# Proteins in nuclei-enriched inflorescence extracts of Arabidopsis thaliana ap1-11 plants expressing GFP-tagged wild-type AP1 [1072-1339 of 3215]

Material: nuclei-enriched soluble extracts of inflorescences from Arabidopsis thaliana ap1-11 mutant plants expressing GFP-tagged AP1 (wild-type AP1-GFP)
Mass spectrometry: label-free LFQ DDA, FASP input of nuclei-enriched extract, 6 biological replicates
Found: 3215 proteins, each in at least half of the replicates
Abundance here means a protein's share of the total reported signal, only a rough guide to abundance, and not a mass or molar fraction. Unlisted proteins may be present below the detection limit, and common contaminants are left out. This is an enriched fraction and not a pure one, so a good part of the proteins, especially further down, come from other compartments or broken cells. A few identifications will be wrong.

1072. At5g20600 – AT5g20600/F7C8_190 [Q8RY12] [120 ppm]
1073. CTIMC – Triosephosphate isomerase, cytosolic [P48491] [120 ppm, known location: cytoplasm and mitochondrion]
1074. RPP2B – Large ribosomal subunit protein P2y [Q9SLF7] [120 ppm]
1075. RPL14A – Large ribosomal subunit protein eL14z [Q9SIM4] [120 ppm]
1076. RPS23B/RPS23A – Small ribosomal subunit protein uS12y [P49201] [120 ppm]
1077. BCA3 – Beta carbonic anhydrase 3 [Q9ZUC2] [120 ppm, known location: cytoplasm and cytosol]
1078. At1g29470 – Probable methyltransferase PMT24 [Q6NPR7] [120 ppm, known location: Golgi]
1079. FTSHI5 – Probable inactive ATP-dependent zinc metalloprotease FTSHI 5, chloroplastic [F4J3N2] [120 ppm, known location: plastid and chloroplast]
1080. ATSEC23F – Protein transport protein SEC23 [F4JUM1] [120 ppm]
1081. PEX14 – Peroxisomal membrane protein PEX14 [Q9FXT6] [120 ppm, known location: peroxisome]
1082. SBT5.4 – Subtilisin-like protease SBT5.4 [F4JXC5] [120 ppm, known location: endoplasmic reticulum and cell membrane]
1083. At2g37990 – Ribosome biogenesis regulatory protein homolog [Q9SH88] [120 ppm, known location: nucleus]
1084. At4g12980 – Cytochrome b561 and DOMON domain-containing protein At4g12980 [Q9SV71] [120 ppm, known location: membrane]
1085. ABCE2 – ABC transporter E family member 2 [Q8LPJ4] [120 ppm, known location: membrane]
1086. HRD3A – ERAD-associated E3 ubiquitin-protein ligase component HRD3A [Q9LM25] [110 ppm, known location: endoplasmic reticulum]
1087. GAPA2 – Glyceraldehyde-3-phosphate dehydrogenase GAPA2, chloroplastic [Q9LPW0] [110 ppm, known location: plastid and chloroplast]
1088. MFB13.23 – Leucine-rich repeat (LRR) family protein [F4K217] [110 ppm]
1089. F18K10.11 – F18K10.11 protein [Q9LPP3] [110 ppm]
1090. PDX13 – Pyridoxal 5'-phosphate synthase subunit PDX1.3 [Q8L940] [110 ppm, known location: cytoplasm and cell membrane]
1091. OEP163 – Outer envelope pore protein 16-3, chloroplastic/mitochondrial [O48528] [110 ppm, known location: plastid and chloroplast]
1092. RABD2B – Ras-related protein RABD2b [Q9FPJ4] [110 ppm, known location: Golgi]
1093. AHA9 – ATPase 9, plasma membrane-type [Q42556] [110 ppm, known location: membrane]
1094. LACS6 – Long chain acyl-CoA synthetase 6, peroxisomal [Q8LPS1] [110 ppm, known location: peroxisome and glyoxysome membrane]
1095. MS2 – 5-methyltetrahydropteroyltriglutamate--homocysteine methyltransferase 2 [Q9SRV5] [110 ppm, known location: cytoplasm and cytosol]
1096. At5g15750 – U3 small nucleolar ribonucleoprotein protein IMP3 [Q683D4] [110 ppm]
1097. At5g11420 – BIIDXI-like protein At5g11420 [Q9LYE7] [110 ppm, found in 5 of 6, known location: secreted and cell wall]
1098. RPL10AC – Large ribosomal subunit protein uL1x [P59231] [110 ppm]
1099. RTNLB3 – Reticulon-like protein B3 [Q9SH59] [110 ppm, known location: endoplasmic reticulum and vacuole]
1100. IMP4 – Putative U3 small nucleolar ribonucleoprotein [Q9S826] [110 ppm]
1101. HCF244 – Protein HIGH CHLOROPHYLL FLUORESCENCE PHENOTYPE 244, chloroplastic [O65502] [110 ppm, known location: plastid and chloroplast]
1102. ND5 – NADH-ubiquinone oxidoreductase chain 5 [P29388] [110 ppm, known location: mitochondrion]
1103. PHT1-6 – Probable inorganic phosphate transporter 1-6 [Q9ZWT3] [110 ppm, known location: membrane]
1104. SPI – Protein SPIRRIG [F4HZB2] [110 ppm, known location: cytoplasm and p-body]
1105. KPNB1 – Importin subunit beta-1 [Q9FJD4] [110 ppm, known location: cytoplasm and nucleus]
1106. PKP1 – Plastidial pyruvate kinase 1, chloroplastic [Q9LIK0] [110 ppm, known location: plastid and chloroplast]
1107. RPP1B – Large ribosomal subunit protein P1z [O23095] [110 ppm]
1108. CURT1A – Protein CURVATURE THYLAKOID 1A, chloroplastic [O04616] [110 ppm, known location: plastid and chloroplast]
1109. PI4KA1 – Phosphatidylinositol 4-kinase alpha 1 [Q9SXA1] [110 ppm, known location: membrane and cytoplasm]
1110. NADP-ME3 – NADP-dependent malic enzyme 3 [Q9XGZ0] [110 ppm, known location: cytoplasm]
1111. petC – Cytochrome b6-f complex iron-sulfur subunit, chloroplastic [Q9ZR03] [110 ppm, known location: plastid and chloroplast]
1112. At2g40660 – Nucleic acid-binding, OB-fold-like protein [Q93VB0] [110 ppm]
1113. FTSHI4 – Probable inactive ATP-dependent zinc metalloprotease FTSHI 4, chloroplastic [F4KF14] [110 ppm, known location: plastid and chloroplast]
1114. RPN12A – 26S proteasome non-ATPase regulatory subunit 8 homolog A [Q9SGW3] [110 ppm]
1115. At1g69460 – Transmembrane emp24 domain-containing protein p24delta10 [Q8VY92] [110 ppm, known location: endoplasmic reticulum and Golgi]
1116. At1g52780 – RING-type E3 ubiquitin transferase [F4IEK8] [110 ppm]
1117. At4g21660 – Proline-rich spliceosome-associated (PSP) family protein [A0A1P8B4Y6] [110 ppm]
1118. PSB33 – Rieske (2Fe-2S) domain-containing protein [Q9C9I7] [110 ppm]
1119. RPL9D – Large ribosomal subunit protein uL6x [Q9SZX9] [110 ppm]
1120. NUP58 – Nuclear pore complex protein NUP58 [Q8RWH9] [110 ppm, known location: nucleus and nuclear pore complex]
1121. VHA-E2 – V-type proton ATPase subunit E2 [Q9C9Z8] [110 ppm, known location: vacuole]
1122. HDA19 – Histone deacetylase 19 [O22446] [110 ppm, known location: nucleus]
1123. ACCT2 – Acetyl-CoA acetyltransferase 2 [Q8S4Y1] [110 ppm, known location: cytoplasm and peroxisome]
1124. MPA24.10 – 2-oxoglutarate dehydrogenase, mitochondrial [Q9FLH2] [110 ppm]
1125. PAA1 – Proteasome subunit alpha type-6-A [O81146] [110 ppm, known location: cytoplasm and nucleus]
1126. SDH6 – Succinate dehydrogenase subunit 6, mitochondrial [Q941A6] [110 ppm, known location: mitochondrion]
1127. SWI3B – SWI/SNF complex subunit SWI3B [Q84JG2] [110 ppm, known location: nucleus]
1128. RHD3 – Protein ROOT HAIR DEFECTIVE 3 [P93042] [110 ppm, known location: endoplasmic reticulum and Golgi]
1129. BASS2 – Sodium/pyruvate cotransporter BASS2, chloroplastic [Q1EBV7] [110 ppm, known location: membrane and plastid]
1130. FBA1 – Fructose-bisphosphate aldolase 1, chloroplastic [Q9SJU4] [110 ppm, known location: plastid and chloroplast]
1131. GAMMACAL1 – Gamma carbonic anhydrase-like 1, mitochondrial [Q9FMV1] [110 ppm, known location: mitochondrion]
1132. SCPL34 – Serine carboxypeptidase-like 34 [Q0WPR4] [110 ppm, known location: secreted]
1133. VSR1 – Vacuolar-sorting receptor 1 [P93026] [110 ppm, known location: membrane and Golgi]
1134. BIG3 – Brefeldin A-inhibited guanine nucleotide-exchange protein 3 [Q9LPC5] [110 ppm, known location: cytoplasm and cytosol]
1135. EMB2444 – Splicing factor 3B subunit 4 [Q9ZU66] [110 ppm]
1136. RPP3B – Large ribosomal subunit protein P3y [Q9LVC9] [110 ppm]
1137. ND4 – NADH-ubiquinone oxidoreductase chain 4 [P93313] [110 ppm, known location: mitochondrion]
1138. ENODL15 – Early nodulin-like protein 15 [Q9SZ51] [110 ppm, known location: cell membrane]
1139. PBG1 – Proteasome subunit beta type-4 [Q7DLR9] [110 ppm, known location: cytoplasm and nucleus]
1140. PDF2.3 – Defensin-like protein 1 [Q9ZUL7] [110 ppm, known location: secreted]
1141. At5g16590 – Probable inactive receptor kinase At5g16590 [Q9FMD7] [110 ppm, known location: cell membrane]
1142. MPA1 – Puromycin-sensitive aminopeptidase [Q8H0S9] [110 ppm]
1143. RH26 – DEAD-box ATP-dependent RNA helicase 26 [Q9FNM7] [110 ppm]
1144. CIB22 – NADH dehydrogenase [ubiquinone] 1 beta subcomplex subunit 9 [Q945M1] [110 ppm, known location: mitochondrion]
1145. At3g11710 – Lysine--tRNA ligase, cytoplasmic [Q9ZPI1] [110 ppm, known location: cytoplasm and cytosol]
1146. FAX3 – Protein FATTY ACID EXPORT 3, chloroplastic [Q9ZVH7] [110 ppm, known location: plastid and chloroplast]
1147. At2g43630 – Nucleusenvelope protein [Q8VYY8] [110 ppm]
1148. T23J7.130 – Aldose 1-epimerase [Q9STT3] [110 ppm]
1149. PCP – Small nuclear ribonucleoprotein E [Q9ZV45] [110 ppm]
1150. DRP3A – Dynamin-related protein 3A [Q8S944] [110 ppm, known location: mitochondrion and peroxisome]
1151. APM1 – Aminopeptidase M1 [Q8VZH2] [100 ppm, known location: membrane and microsome membrane]
1152. CYP18-2 – Peptidyl-prolyl cis-trans isomerase CYP18-2 [Q9SIH1] [100 ppm, known location: cytoplasm]
1153. BGLU44 – Beta-glucosidase 44 [Q9LV33] [100 ppm, known location: secreted]
1154. AT2G04280.1 – At2g04280 [Q9SI07] [100 ppm]
1155. ATJ2 – Chaperone protein dnaJ 2 [P42825] [100 ppm, known location: membrane]
1156. At3g13860 – Chaperonin CPN60-like 2, mitochondrial [Q93ZM7] [100 ppm, known location: mitochondrion]
1157. CBP60B – Calmodulin-binding protein 60 B [Q9FKL6] [100 ppm, known location: nucleus]
1158. T1B9.16 – GPI transamidase component PIG-S-like protein [Q8W4D7] [100 ppm]
1159. RNU1 – U1 small nuclear ribonucleoprotein 70 kDa [Q42404] [100 ppm, known location: nucleus and nucleoplasm]
1160. ANN2 – Annexin D2 [Q9XEE2] [100 ppm, known location: cytoplasm and cytosol]
1161. At5g28840 – GDP-mannose 3,5-epimerase [Q93VR3] [100 ppm]
1162. ENH1 – Rubredoxin family protein [Q9FFJ2] [100 ppm]
1163. NRPE1 – DNA-directed RNA polymerase V subunit 1 [Q5D869] [100 ppm, known location: nucleus and nucleolus]
1164. LRX4 – Leucine-rich repeat extensin-like protein 4 [Q9LHF1] [100 ppm, known location: secreted and cell wall]
1165. At4g30010 – AT4g30010/F6G3_40 [Q9SZV4] [100 ppm]
1166. DL3551W – HAT transposon superfamily [F4JJC1] [100 ppm]
1167. At1g54020 – GDSL esterase/lipase At1g54020 [Q9C5N8] [100 ppm, known location: secreted]
1168. DHS1 – Phospho-2-dehydro-3-deoxyheptonate aldolase 1, chloroplastic [P29976] [100 ppm, known location: plastid and chloroplast]
1169. MJJ3.7 – Signal recognition particle receptor subunit beta [Q9FFK7] [100 ppm]
1170. ESP3 – Pre-mRNA-splicing factor ATP-dependent RNA helicase DEAH1 [Q8VY00] [100 ppm]
1171. CFIS2 – Pre-mRNA cleavage factor Im 25 kDa subunit 2 [Q8GXS3] [100 ppm, known location: nucleus]
1172. FBA6 – Fructose-bisphosphate aldolase 6, cytosolic [Q9SJQ9] [100 ppm, known location: cytoplasm and cytosol]
1173. CRWN2 – Protein CROWDED NUCLEI 2 [Q9SAF6] [100 ppm, known location: nucleus and nucleoplasm]
1174. CP31A – 31 kDa ribonucleoprotein, chloroplastic [Q04836] [100 ppm, known location: plastid and chloroplast]
1175. FER – Receptor-like protein kinase FERONIA [Q9SCZ4] [100 ppm, known location: cell membrane]
1176. TIF3F1 – Eukaryotic translation initiation factor 3 subunit F [O04202] [100 ppm, known location: cytoplasm]
1177. PPA3 – Soluble inorganic pyrophosphatase 3 [O82793] [100 ppm, known location: cytoplasm]
1178. STP6 – Sugar transport protein 6 [Q9SFG0] [100 ppm, known location: membrane]
1179. At5g12950 – Proline-tRNA ligase (DUF1680) [Q9LXU4] [100 ppm]
1180. SKS12 – At1g55570/T5A14_1 [Q9ZVV4] [100 ppm]
1181. MORF8 – Multiple organellar RNA editing factor 8, chloroplastic/mitochondrial [Q9LKA5] [100 ppm, known location: mitochondrion and plastid]
1182. PAP29 – Probable inactive purple acid phosphatase 29 [Q9FMK9] [100 ppm, known location: secreted]
1183. At2g32600 – At2g32600/T26B15.16 [O80897] [100 ppm]
1184. GAE1 – UDP-glucuronate 4-epimerase 1 [Q9M0B6] [100 ppm, known location: Golgi]
1185. MCD7.8 – Pyruvate kinase [Q9FM97] [100 ppm]
1186. AMPD – AMP deaminase [O80452] [100 ppm, known location: membrane and microsome membrane]
1187. ALATS – Alanine--tRNA ligase [P36428] [100 ppm, known location: mitochondrion and cytoplasm]
1188. SDN3 – Small RNA degrading nuclease 3 [Q8RXK2] [100 ppm, known location: nucleus]
1189. AXS2 – UDP-D-apiose/UDP-D-xylose synthase 2 [Q9SGE0] [99 ppm, known location: cytoplasm]
1190. PDCB1 – PLASMODESMATA CALLOSE-BINDING PROTEIN 1 [Q9FNQ2] [99 ppm, known location: cell membrane and cell junction]
1191. RD21A – Cysteine proteinase RD21A [P43297] [99 ppm, known location: vacuole and Golgi]
1192. ALDH3H1 – Aldehyde dehydrogenase family 3 member H1 [Q70DU8] [99 ppm]
1193. At1g30350 – Probable pectate lyase 4 [Q9C8G4] [99 ppm]
1194. TOM2A – Tobamovirus multiplication protein 2A [Q9C5W7] [99 ppm, known location: vacuole]
1195. KAB1 – Probable voltage-gated potassium channel subunit beta [O23016] [99 ppm]
1196. OMT1 – Flavone 3'-O-methyltransferase 1 [Q9FK25] [99 ppm, known location: cytoplasm and nucleus]
1197. RPS19C – Small ribosomal subunit protein eS19x [Q9FNP8] [98 ppm]
1198. NUP98A – Nuclear pore complex protein NUP98A [Q8RY25] [98 ppm, known location: nucleus and nuclear pore complex]
1199. RPS15D – Small ribosomal subunit protein uS19x [Q9FY64] [98 ppm, found in 5 of 6, known location: cytoplasm]
1200. RGP5 – Probable UDP-arabinopyranose mutase 5 [Q9FFD2] [98 ppm, known location: cytoplasm and cytosol]
1201. RPL27 – Large ribosomal subunit protein bL27c [Q9FLN4] [98 ppm, known location: plastid and chloroplast]
1202. GAD2 – Glutamate decarboxylase 2 [Q42472] [98 ppm]
1203. PAB4 – Polyadenylate-binding protein 4 [O22173] [98 ppm, known location: cytoplasm and nucleus]
1204. CML13 – Probable calcium-binding protein CML13 [Q94AZ4] [97 ppm]
1205. TMN7 – Transmembrane 9 superfamily member 7 [Q9LIC2] [97 ppm, known location: endosome membrane and Golgi]
1206. At4g32130 – ER membrane protein complex subunit 7 homolog [Q8VY97] [97 ppm, known location: membrane]
1207. ASP1 – Aspartate aminotransferase, mitochondrial [P46643] [97 ppm, known location: mitochondrion]
1208. F21F14.40 – AT3g61870/F21F14_40 [Q9M277] [97 ppm]
1209. SCAMP3 – Secretory carrier-associated membrane protein 3 [Q9M5P2] [97 ppm, known location: cell membrane and cytoplasmic vesicle]
1210. SCAMP4 – Secretory carrier-associated membrane protein 4 [Q9C6X2] [97 ppm, known location: cell membrane and cytoplasmic vesicle]
1211. RPS14C – Small ribosomal subunit protein uS11x [P42036] [97 ppm, known location: cytoplasm]
1212. GRP18 – Glycine-rich protein [Q9LY10] [96 ppm]
1213. At1g72550 – Phenylalanine--tRNA ligase beta subunit, cytoplasmic [Q9SGE9] [96 ppm, known location: cytoplasm and cytosol]
1214. RPL38A – Large ribosomal subunit protein eL38z/eL38y [O22860] [96 ppm]
1215. At3g05230 – Signal peptidase complex subunit 3A [Q9MA96] [96 ppm, known location: endoplasmic reticulum]
1216. CCP1 – AT2G34560 protein [B9DGC0] [96 ppm]
1217. GLN1-5 – Glutamine synthetase cytosolic isozyme 1-5 [Q8GXW5] [96 ppm, known location: cytoplasm]
1218. PSRP2 – Small ribosomal subunit protein cS22 [Q8VYM4] [96 ppm, known location: plastid and chloroplast]
1219. CAT2 – Catalase-2 [P25819] [96 ppm, known location: cytoplasm and cytosol]
1220. At5g35180 – ENHANCED DISEASE RESISTANCE protein (DUF1336) [F4JYC1] [96 ppm]
1221. At3g24170 – Glutathione reductase, cytosolic [P48641] [96 ppm, known location: cytoplasm]
1222. At1g79990 – Coatomer subunit beta'-1 [Q9CAA0] [95 ppm, known location: cytoplasm and Golgi]
1223. IPS1 – Inositol-3-phosphate synthase isozyme 1 [P42801] [95 ppm, known location: cytoplasm and cytosol]
1224. COPT5 – Copper transporter 5 [Q93VM8] [95 ppm, found in 3 of 6, known location: membrane]
1225. CYP77A6 – At3g10570 [Q9SQY7] [95 ppm]
1226. CPK21 – Calcium-dependent protein kinase 21 [Q9ZSA2] [95 ppm, known location: cell membrane]
1227. At2g20420 – Succinate--CoA ligase [ADP-forming] subunit beta, mitochondrial [O82662] [95 ppm, known location: mitochondrion]
1228. GDH2 – Glutamate dehydrogenase 2 [Q38946] [95 ppm, known location: mitochondrion]
1229. petD – Cytochrome b6-f complex subunit 4 [P56774] [95 ppm, known location: plastid and chloroplast]
1230. F24I3.80 – At3g57000 [Q9M1J8] [94 ppm]
1231. AGO9 – Protein argonaute 9 [Q84VQ0] [94 ppm]
1232. At1g80270 – Pentatricopeptide repeat-containing protein At1g80270, mitochondrial [Q9C977] [94 ppm, known location: mitochondrion]
1233. At1g60770 – Large ribosomal subunit protein mL101 (rPPR4) [O22714] [94 ppm, known location: mitochondrion]
1234. EIF3G1 – Eukaryotic translation initiation factor 3 subunit G [F4J6A1] [94 ppm]
1235. ARID3 – AT-rich interactive domain-containing protein 3 [Q940Y3] [94 ppm, known location: nucleus]
1236. PRP40A – Pre-mRNA-processing protein 40A [B6EUA9] [94 ppm, known location: nucleus]
1237. At3g15710 – Signal peptidase I [Q9LW08] [93 ppm]
1238. NUP88 – Nuclear pore complex protein NUP88 [Q9FFK6] [93 ppm, known location: nucleus and nuclear pore complex]
1239. KEA2 – K(+) efflux antiporter 2, chloroplastic [O65272] [93 ppm, known location: plastid and chloroplast]
1240. LPD2/LPD1 – Dihydrolipoyl dehydrogenase 2, chloroplastic [F4JLP5] [93 ppm, known location: plastid and chloroplast]
1241. At1g73240 – Nucleoporin protein Ndc1-Nup protein [Q8LAF4] [93 ppm]
1242. ABCB1 – ABC transporter B family member 1 [Q9ZR72] [93 ppm, known location: cell membrane]
1243. CHER1 – Choline transporter protein 1 [Q94AN2] [93 ppm, known location: early endosome membrane and Golgi]
1244. At5g03345 – Membrane magnesium transporter [Q2HIM5] [93 ppm, known location: endoplasmic reticulum and Golgi]
1245. At2g22425 – Signal peptidase complex subunit 1 [Q944J0] [92 ppm, known location: endoplasmic reticulum]
1246. PAL1 – Phenylalanine ammonia-lyase 1 [P35510] [92 ppm, known location: cytoplasm]
1247. LPAT2 – 1-acyl-sn-glycerol-3-phosphate acyltransferase 2 [Q8LG50] [92 ppm, known location: endoplasmic reticulum]
1248. RANGAP2 – RAN GTPase-activating protein 2 [Q9M651] [92 ppm, known location: cytoplasm and nucleus]
1249. HDC1 – Zinc finger CCCH domain protein [Q8RWV9] [92 ppm]
1250. XI-1 – Myosin-5 [Q39160] [92 ppm, known location: cytoplasm]
1251. FAX2 – Protein FATTY ACID EXPORT 2, chloroplastic [Q94A32] [92 ppm, known location: plastid and chloroplast]
1252. MOS4 – Pre-mRNA-splicing factor SPF27 homolog [Q949S9] [91 ppm, known location: nucleus]
1253. At1g07970 – Cytochrome B561, amino-terminal protein [Q9LN10] [91 ppm]
1254. ABCB6 – ABC transporter B family member 6 [Q8LPT1] [91 ppm, known location: membrane]
1255. MT-CYB – Cytochrome b [P42792] [91 ppm, known location: mitochondrion]
1256. RFC1 – Replication factor C subunit 1 [Q9C587] [91 ppm, known location: nucleus]
1257. DDB1A – DNA damage-binding protein 1a [Q9M0V3] [91 ppm, known location: cytoplasm and nucleus]
1258. UXS1 – UDP-glucuronic acid decarboxylase 1 [Q8VZC0] [91 ppm, known location: Golgi]
1259. ATNPC1 – Patched family protein [F4I9G5] [91 ppm]
1260. LEA26 – At2g44060 [O80576] [91 ppm]
1261. PBA1 – Proteasome subunit beta type-6 [Q8LD27] [91 ppm, known location: cytoplasm and nucleus]
1262. SMU1 – Suppressor of mec-8 and unc-52 protein homolog 1 [Q8W117] [91 ppm, known location: nucleus]
1263. REC1 – Protein REDUCED CHLOROPLAST COVERAGE 1 [F4HS99] [90 ppm, known location: nucleus and cytoplasm]
1264. TPS7 – Probable alpha,alpha-trehalose-phosphate synthase [UDP-forming] 7 [Q9LMI0] [90 ppm]
1265. GLN2 – Glutamine synthetase, chloroplastic/mitochondrial [Q43127] [90 ppm, known location: plastid and chloroplast]
1266. At4g38040 – Exostosin family protein [Q9SZK4] [90 ppm]
1267. WAT1 – Protein WALLS ARE THIN 1 [Q94AP3] [90 ppm, known location: vacuole]
1268. ACT12 – Actin-12 [P53497] [89 ppm, known location: cytoplasm and cytoskeleton]
1269. HLB1 – Protein HLB1 [Q9FHY8] [89 ppm, known location: cytoplasm and endomembrane system]
1270. PRP38 – Pre-mRNA-splicing factor 38 [Q8LB54] [89 ppm, known location: nucleus]
1271. At3g08680 – Probable inactive receptor kinase At3g08680 [Q9C9Y8] [89 ppm, known location: membrane]
1272. ABCD1 – ABC transporter D family member 1 [Q94FB9] [89 ppm, known location: peroxisome and glyoxysome membrane]
1273. PDS5E – Sister chromatid cohesion protein PDS5 homolog E [Q9S9P0] [89 ppm, known location: nucleus]
1274. RFC4 – Replication factor C subunit 4 [Q93ZX1] [89 ppm, known location: nucleus]
1275. At5g27470 – Serine--tRNA ligase, cytoplasmic [Q39230] [89 ppm, known location: cytoplasm and cytosol]
1276. At5g23575 – AT5g08500/MAH20_6 [Q8VZJ5] [89 ppm]
1277. GLPK – Glycerol kinase [Q9M8L4] [89 ppm, known location: cytoplasm and cytosol]
1278. atpE – ATP synthase epsilon chain, chloroplastic [P09468] [89 ppm, known location: plastid and chloroplast]
1279. At4g25730 – Putative rRNA methyltransferase [F4JTD2] [88 ppm]
1280. At3g03060 – P-loop containing nucleoside triphosphate hydrolases superfamily protein [Q0WVF7] [88 ppm]
1281. AHL13 – AT-hook motif nuclear-localized protein 13 [Q940I0] [88 ppm, known location: nucleus]
1282. RPL35AB – Large ribosomal subunit protein eL33z [Q9FZH0] [88 ppm]
1283. SCC3 – Sister-chromatid cohesion protein 3 [O82265] [88 ppm, known location: nucleus and chromosome]
1284. At5g13850 – Nascent polypeptide-associated complex subunit alpha-like protein 3 [Q6ICZ8] [88 ppm]
1285. TOM9-2 – Mitochondrial import receptor subunit TOM9-2 [Q9FNC9] [88 ppm, found in 4 of 6, known location: mitochondrion]
1286. PDCB2 – PLASMODESMATA CALLOSE-BINDING PROTEIN 2 [Q9SD84] [88 ppm, known location: cell membrane and cell junction]
1287. RH21 – DEAD-box ATP-dependent RNA helicase 21 [P93008] [88 ppm, known location: cytoplasm and nucleus]
1288. PME68 – Probable pectinesterase 68 [Q8LPF3] [87 ppm, known location: secreted and cell wall]
1289. RPN1B – 26S proteasome non-ATPase regulatory subunit 2 homolog B [Q6XJG8] [87 ppm]
1290. GSTU19 – Glutathione S-transferase U19 [Q9ZRW8] [87 ppm, known location: cytoplasm and cytosol]
1291. RPL18AC – Large ribosomal subunit protein eL20x [Q9LUD4] [87 ppm, found in 5 of 6]
1292. COX5B-1 – Cytochrome c oxidase subunit 5b-1, mitochondrial [Q9LW15] [86 ppm, known location: mitochondrion]
1293. At1g07750 – At1g07750/F24B9_13 [Q9LQQ3] [86 ppm]
1294. LCB1 – Long chain base biosynthesis protein 1 [Q94IB8] [86 ppm, known location: endoplasmic reticulum]
1295. EXPA4 – Expansin-A4 [O48818] [86 ppm, known location: secreted and cell wall]
1296. At5g39570 – Uncharacterized protein At5g39570 [Q9FKA5] [86 ppm]
1297. PTAC5 – Protein disulfide isomerase pTAC5, chloroplastic [A1A6M1] [86 ppm, known location: plastid and chloroplast]
1298. At4g10440 – Probable methyltransferase PMT17 [Q9SZX8] [86 ppm, known location: endoplasmic reticulum]
1299. THFS – Formate--tetrahydrofolate ligase [Q9SPK5] [86 ppm]
1300. SBT4.15 – Subtilisin-like protease SBT4.15 [Q9LZS6] [86 ppm, known location: secreted]
1301. GAE6 – UDP-glucuronate 4-epimerase 6 [Q9LIS3] [86 ppm, known location: Golgi]
1302. NAC052 – NAC domain containing protein 52 [Q9SQY0] [86 ppm, known location: nucleus]
1303. TUBG1/TUBG2 – Tubulin gamma-1 chain [P38557] [85 ppm, known location: cytoplasm and cytoskeleton]
1304. GGAT1 – Glutamate--glyoxylate aminotransferase 1 [Q9LR30] [85 ppm, known location: peroxisome]
1305. CYP95 – Peptidyl-prolyl cis-trans isomerase CYP95 [Q8RWY7] [85 ppm, known location: nucleus]
1306. SUS1 – Sucrose synthase 1 [P49040] [85 ppm]
1307. SUB1 – AT4g08810/T32A17_120 [Q9LE45] [85 ppm]
1308. At4g10480 – Nascent polypeptide-associated complex subunit alpha-like protein 4 [Q9SZY1] [85 ppm]
1309. NAT6 – Nucleobase-ascorbate transporter 6 [Q27GI3] [84 ppm, known location: membrane]
1310. F9F8.12 – Outer membrane OMP85 family protein [Q9SRL6] [84 ppm]
1311. PMP – AT3g24160/MUJ8_16 [Q9ZSJ7] [84 ppm]
1312. RRA3 – Arabinosyltransferase RRA3 [Q9LN62] [84 ppm, known location: Golgi]
1313. At5g14430 – Probable methyltransferase PMT9 [Q8VZV7] [84 ppm, known location: Golgi]
1314. RACK1C – Small ribosomal subunit protein RACK1x [Q9LV28] [84 ppm]
1315. LPP3 – Putative lipid phosphate phosphatase 3, chloroplastic [Q8LFD1] [83 ppm, known location: plastid and chloroplast]
1316. ABCG18 – ABC transporter G family member 18 [Q9M2V5] [83 ppm, known location: membrane]
1317. At5g02940 – Putative ion channel POLLUX-like 1 [Q8VZM7] [83 ppm, known location: membrane]
1318. IMK2 – Probably inactive leucine-rich repeat receptor-like protein kinase IMK2 [Q9SCT4] [83 ppm, known location: cell membrane]
1319. At1g64880 – At1g64880 [Q6GKU7] [83 ppm]
1320. At1g17220 – Translation initiation factor IF-2, chloroplastic [Q9SHI1] [83 ppm, known location: plastid and chloroplast]
1321. RS31 – Serine/arginine-rich splicing factor RS31 [P92964] [83 ppm, known location: nucleus and nucleoplasm]
1322. CYP71B26 – Cytochrome P450 71B26 [Q9LTL0] [83 ppm, known location: membrane]
1323. At3g28830 – Mucin-like protein, putative (DUF1216) [F4J0F0] [83 ppm]
1324. CFM4 – At4g39040 [Q9SVI9] [83 ppm]
1325. U2B'' – U2 small nuclear ribonucleoprotein B'' [O22922] [83 ppm, known location: nucleus and cajal body]
1326. ERD3 – Probable methyltransferase PMT21 [Q94II3] [83 ppm, known location: endoplasmic reticulum]
1327. PATL1 – Patellin-1 [Q56WK6] [82 ppm, known location: membrane and cytoplasm]
1328. MOP10.6 – Outer membrane OMP85 family protein [Q9FFG3] [82 ppm]
1329. RHM2 – Trifunctional UDP-glucose 4,6-dehydratase/UDP-4-keto-6-deoxy-D-glucose 3,5-epimerase/UDP-4-keto-L-rhamnose-reductase RHM2 [Q9LPG6] [82 ppm]
1330. EMB2731 – ER membrane protein complex subunit 8/9 homolog [Q9FG71] [82 ppm]
1331. PPAN – Peter Pan-like protein [Q9ASU7] [82 ppm]
1332. At3g19240 – Dem protein [Q9LJK5] [82 ppm]
1333. MPP10 – M phase phosphoprotein 10 [Q9FJY5] [82 ppm, known location: nucleus and nucleolus]
1334. OM47 – AT3g27930/K24A2_2 [Q8W106] [82 ppm]
1335. ATTIM21L-2 – At3g56430 [Q9LXZ7] [82 ppm]
1336. LPCAT1 – Lysophospholipid acyltransferase 1 [F4IDU4] [82 ppm, known location: endoplasmic reticulum]
1337. BGAL10 – Beta-galactosidase 10 [Q9FN08] [81 ppm, known location: secreted and extracellular space]
1338. EBP2 – Probable rRNA-processing protein EBP2 homolog [Q9LUJ5] [81 ppm, known location: nucleus and nucleolus]
1339. VHA-a1 – V-type proton ATPase subunit a1 [Q8RWZ7] [81 ppm, known location: vacuole and Golgi]